Proteome of brown bear vastus lateralis muscle during the summer-active season (1 to 197 of 593)

Biopsies of the vastus lateralis thigh muscle were taken in June from free-ranging brown bears in Sweden, when the animals are active and feeding. Proteins were separated into gel bands, digested and measured by label-free mass spectrometry. Because brown bear protein sequences are sparsely annotated, most proteins were identified through closely related giant panda entries.

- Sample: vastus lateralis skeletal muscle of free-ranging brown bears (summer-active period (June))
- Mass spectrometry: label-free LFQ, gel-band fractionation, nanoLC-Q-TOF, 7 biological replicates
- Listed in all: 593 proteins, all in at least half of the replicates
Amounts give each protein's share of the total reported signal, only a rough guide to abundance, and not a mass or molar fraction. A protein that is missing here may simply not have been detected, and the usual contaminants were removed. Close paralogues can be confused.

MYH2 (Uncharacterized protein): 16%; ACTA1 (Uncharacterized protein): 8.8%; CKM (Uncharacterized protein): 7.2%; LOC100476638 (Uncharacterized protein): 4.5%; PANDA_017154 (Fructose-bisphosphate aldolase): 3.7%; PANDA_009961 (Myosin-7): 3.2%; LOC100480864 (Glyceraldehyde-3-phosphate dehydrogenase): 3.1%; ALB (Uncharacterized protein): 2.8%; PANDA_018633 (F-actin cross-linking protein): 2.4%; PYGM (Alpha-1,4 glucan phosphorylase): 2.3%; LOC100482687 (Uncharacterized protein): 1.6%; PANDA_007475 (Talin 1): 1.5%; ENO3 (Uncharacterized protein): 1.4%; MYL1 (Uncharacterized protein): 1.3%; ATP5B (ATP synthase subunit beta): 1.3%; TPI1 (Triosephosphate isomerase): 1.2%; PANDA_006569 (ATP synthase subunit alpha): 1.2%; PANDA_017349 (Myosin-binding protein C, slow-type): 1.1%; PANDA_015812 (L-lactate dehydrogenase): 1.1%; PKM (Pyruvate kinase): 1%; PANDA_012657 (Malate dehydrogenase): 1%; FHL1 (Uncharacterized protein): 0.91%; PANDA_019261 (Myomesin 2): 0.74%; PANDA_015870 (Nebulin): 0.72%; PANDA_001915 (ADP/ATP translocase): 0.68%; APOA1 (Apolipoprotein A-I): 0.61%; ATP2A1 (Uncharacterized protein): 0.6%; ACTN3 (Uncharacterized protein): 0.55%; PANDA_011541 (Tropomyosin alpha-4 chain): 0.54%; PANDA_004332 (Creatine kinase S-type, mitochondrial): 0.53%.
MYH8 (Uncharacterized protein): 0.53%; PANDA_019486 (Aconitate hydratase, mitochondrial): 0.5%; TNNT1 (Uncharacterized protein): 0.5%; CA3 (Uncharacterized protein): 0.49%; PANDA_020633 (Myomesin-1): 0.48%; Mb (Myoglobin) from Ursus arctos: 0.47%; PANDA_014252 (Desmin): 0.47%; PANDA_009078 (ATP-dependent 6-phosphofructokinase): 0.45%; PANDA_000063 (Aspartate aminotransferase): 0.45%; PANDA_013314 (Phosphoglycerate mutase): 0.44%; PANDA_010775 (Malate dehydrogenase): 0.44%; LDB3 (Uncharacterized protein): 0.4%; TNNT3 (Uncharacterized protein): 0.39%; PANDA_006236 (Myosin-binding protein C, fast-type): 0.39%; FLNC (Uncharacterized protein): 0.39%; PANDA_006098 (Phosphoglucomutase-1): 0.37%; PGK1 (Phosphoglycerate kinase): 0.36%; GPI (Glucose-6-phosphate isomerase): 0.35%; CASQ1 (Calsequestrin): 0.33%; GOT1 (Aspartate aminotransferase): 0.32%; MYOZ1 (Uncharacterized protein): 0.31%; TPM1 (Uncharacterized protein): 0.3%; HSPA8 (Uncharacterized protein): 0.25%; PANDA_015716 (Cytochrome b-c1 complex subunit 2, mitochondrial): 0.24%; ACADVL (Uncharacterized protein): 0.24%; MYL3 (Uncharacterized protein): 0.24%; PANDA_000117 (Fructose-bisphosphate aldolase): 0.24%; PANDA_010114 (Myosin heavy chain 3): 0.24%; GPD1 (Glycerol-3-phosphate dehydrogenase) from Ursus arctos: 0.23%; PANDA_008486 (isocitrate dehydrogenase (NADP(+))): 0.23%.
PANDA_015263 (Elongation factor 1-alpha): 0.22%; PANDA_003307 (PDZ and LIM domain 5): 0.21%; Q1M0N3 (Skeletal muscle myosin type IIa) from Ursus arctos: 0.2%; HSPB1 (Heat shock protein beta-1): 0.2%; VDAC2 (Uncharacterized protein): 0.18%; MYH13 (Myosin heavy chain 13): 0.18%; PANDA_013374 (Serotransferrin): 0.18%; PANDA_009860 (Peroxiredoxin-2): 0.18%; UQCRC1 (Uncharacterized protein): 0.18%; SLC25A12 (Uncharacterized protein): 0.17%; PANDA_004087 (Citrate synthase): 0.17%; MYLPF (Uncharacterized protein): 0.17%; PANDA_003186 (Adenylate kinase isoenzyme 1): 0.17%; HADH (Uncharacterized protein): 0.16%; AGL (Uncharacterized protein): 0.16%; PANDA_018508 (Albumin): 0.15%; PANDA_021871 (Heat shock 70 kDa protein 1): 0.14%; LOC100463625 (Non-selective voltage-gated ion channel VDAC1): 0.14%; PANDA_002563 (Troponin I1, slow skeletal type): 0.13%; PANDA_012129 (Isocitrate dehydrogenase): 0.13%; PANDA_020015 (ATP synthase subunit gamma): 0.13%; PANDA_004636 (Kelch-like protein 41): 0.13%; MYOT (Uncharacterized protein): 0.13%; IDH3G (Isocitrate dehydrogenase): 0.13%; AKR1B1 (Uncharacterized protein): 0.12%; PANDA_001392 (Pyruvate dehydrogenase E1 component subunit beta): 0.12%; PANDA_009282 (NADH-ubiquinone oxidoreductase 75 kDa subunit, mitochondrial): 0.12%; GBAS (Nipsnap homolog 2): 0.12%; ENO1 (Uncharacterized protein): 0.11%; SUCLA2 (Succinyl-CoA ligase subunit beta): 0.11%.
PANDA_007882 (Glutathione S-transferase): 0.11%; SDHA (Succinate dehydrogenase (quinone)): 0.11%; COL6A3 (Uncharacterized protein): 0.11%; SRL (Uncharacterized protein): 0.1%; PANDA_008876 (Troponin I, cardiac muscle): 0.1%; PANDA_001513 (Dihydrolipoyl dehydrogenase): 0.1%; PANDA_011086 (Cytochrome c1, heme protein, mitochondrial): 0.099%; PDLIM3 (Uncharacterized protein): 0.098%; SLC25A11 (Uncharacterized protein): 0.097%; PANDA_009772 (Heat shock protein beta-6): 0.097%; PANDA_001685 (Trifunctional enzyme subunit alpha, mitochondrial): 0.096%; PANDA_005152 (Peroxiredoxin-6): 0.09%; PANDA_013327 (2-oxoglutarate dehydrogenase complex component E1): 0.088%; TUBB4B (Uncharacterized protein): 0.084%; PANDA_003435 (Thioredoxin-dependent peroxide reductase, mitochondrial): 0.081%; PANDA_017661 (Acetyl-CoA acyltransferase 2): 0.081%; PANDA_001830 (Pyruvate dehydrogenase E1 component subunit alpha): 0.081%; SLC25A3 (Uncharacterized protein): 0.081%; ATP2A2 (Calcium-transporting ATPase): 0.08%; BIN1 (Uncharacterized protein): 0.079%; PANDA_017172 (Elongation factor Tu): 0.079%; MYOM3 (Uncharacterized protein): 0.077%; TPM4 (Uncharacterized protein): 0.076%; CRYAB (Alpha B-crystallin protein): 0.075%; PANDA_006972 (Fumarate hydratase, mitochondrial): 0.075%; ACADM (Uncharacterized protein): 0.073%; MT-CO2 (Cytochrome c oxidase subunit 2): 0.073%; DLAT (Acetyltransferase component of pyruvate dehydrogenase complex): 0.072%; FGG (Uncharacterized protein): 0.072%; PANDA_021900 (Ig-like domain-containing protein): 0.071%.
PANDA_015044 (Electron transfer flavoprotein subunit alpha): 0.07%; PANDA_012980 (Collagen type I alpha 1 chain): 0.069%; YWHAE (Uncharacterized protein): 0.069%; PANDA_011931 (Succinate--CoA ligase [ADP/GDP-forming] subunit alpha, mitochondrial): 0.069%; PANDA_018007 (Troponin C, skeletal muscle): 0.068%; PEBP1 (Uncharacterized protein): 0.067%; PANDA_009221 (NADH dehydrogenase [ubiquinone] 1 alpha subcomplex subunit 9, mitochondrial): 0.067%; ANXA6 (Annexin): 0.067%; HSPD1 (Uncharacterized protein): 0.065%; LOC100481739 (Actin, cytoplasmic 1): 0.064%; ECHS1 (Uncharacterized protein): 0.064%; TRIM72 (Uncharacterized protein): 0.063%; PANDA_014884 (Superoxide dismutase): 0.063%; PANDA_009086 (Fructose-1,6-bisphosphatase isozyme 2): 0.063%; LOC100469967 (L-lactate dehydrogenase): 0.062%; FGA (Uncharacterized protein): 0.062%; LOC100469907 (Trifunctional enzyme subunit beta, mitochondrial): 0.06%; PANDA_006857 (Non-selective voltage-gated ion channel VDAC3): 0.06%; PANDA_009963 (Myosin-6): 0.06%; ETFB (Uncharacterized protein): 0.059%; PANDA_005084 (Carbonic anhydrase): 0.059%; PANDA_010233 (NADH dehydrogenase [ubiquinone] flavoprotein 1, mitochondrial): 0.059%; UQCRFS1 (Cytochrome b-c1 complex subunit Rieske, mitochondrial): 0.058%; PANDA_001912 (Long-chain-fatty-acid--CoA ligase): 0.058%; PANDA_009257 (Serpin domain-containing protein): 0.057%; PANDA_016997 (Tubulin alpha chain): 0.056%; PANDA_010603 (NADH dehydrogenase [ubiquinone] iron-sulfur protein 3, mitochondrial): 0.055%; PRDX1 (Uncharacterized protein): 0.055%; YWHAG (Uncharacterized protein): 0.054%; PANDA_003230 (Carnitine O-acetyltransferase): 0.054%.
IMMT (Uncharacterized protein): 0.05%; BLVRB (Uncharacterized protein): 0.049%; ANXA2 (Annexin): 0.049%; PANDA_017308 (ATP synthase subunit b): 0.049%; PARK7 (Uncharacterized protein): 0.049%; AIFM1 (Uncharacterized protein): 0.048%; HSPA9 (Uncharacterized protein): 0.048%; DLST (Uncharacterized protein): 0.044%; PANDA_013301 (Protein-arginine deiminase type-2): 0.044%; PANDA_001739 (Fibrinogen beta chain): 0.043%; PANDA_021860 (Decorin): 0.043%; PHB2 (Uncharacterized protein): 0.042%; PANDA_015950 (UTP--glucose-1-phosphate uridylyltransferase): 0.042%; MYH7B (Uncharacterized protein): 0.041%; COL6A2 (Uncharacterized protein): 0.041%; SMYD1 (Uncharacterized protein): 0.041%; HSP90AA1 (Uncharacterized protein): 0.041%; COQ9 (Uncharacterized protein): 0.041%; PANDA_020075 (mRNA(cytosine(6666)) deaminase): 0.04%; ADSSL1 (Adenylosuccinate synthetase): 0.04%; PANDA_007371 (Isocitrate dehydrogenase): 0.039%; PANDA_008265 (ATP synthase peripheral stalk subunit OSCP, mitochondrial): 0.039%; COL6A1 (Uncharacterized protein): 0.037%; PANDA_004644 (Nitric oxide synthase trafficking): 0.037%, seen in 5 of 7; PANDA_018833 (NADH dehydrogenase [ubiquinone] iron-sulfur protein 2, mitochondrial): 0.036%; FLNA (Uncharacterized protein): 0.036%, seen in 6 of 7; PANDA_022184 (Ig-like domain-containing protein): 0.035%; VIM (Uncharacterized protein): 0.034%; PANDA_019318 (Acetyl-CoA acetyltransferase, mitochondrial): 0.034%; MACROD1 (Uncharacterized protein): 0.034%.
GYS1 (Uncharacterized protein): 0.034%; PHB (Prohibitin): 0.032%; CAPZA2 (Uncharacterized protein): 0.032%; C3 (Uncharacterized protein): 0.031%; PANDA_015513 (Glutamine amidotransferase class 1 domain containing 3): 0.031%; PANDA_005082 (Carbonic anhydrase 1): 0.029%; PANDA_009667 (ADP/ATP translocase): 0.029%; NDUFB10 (Uncharacterized protein): 0.029%; PANDA_010617 (Electron transfer flavoprotein-ubiquinone oxidoreductase): 0.028%; SDHB (Succinate dehydrogenase [ubiquinone] iron-sulfur subunit, mitochondrial): 0.028%; LOC100466250 (Glutathione S-transferase): 0.028%; PANDA_003704 (F-actin-capping protein subunit beta): 0.028%; PANDA_008113 (Solute carrier family 45 member 2): 0.028%; PANDA_000873 (aldehyde dehydrogenase (NAD(+))): 0.027%; NDUFA10 (Uncharacterized protein): 0.027%; LUM (Uncharacterized protein): 0.026%; QDPR (Uncharacterized protein): 0.026%.

Myofibrillar proteins lead the list, with fast myosin heavy chain MYH2 and skeletal actin at the top and slow myosin-7 close behind, alongside creatine kinase and glycolytic enzymes such as aldolase, GAPDH and triosephosphate isomerase, as expected for a mixed-fibre locomotor muscle. Albumin and apolipoprotein A-I come from blood held in the tissue. Many entries carry the name 'Uncharacterized protein' because the reference sequences are computationally annotated. Values are each protein's share of the total measured signal, not absolute amounts.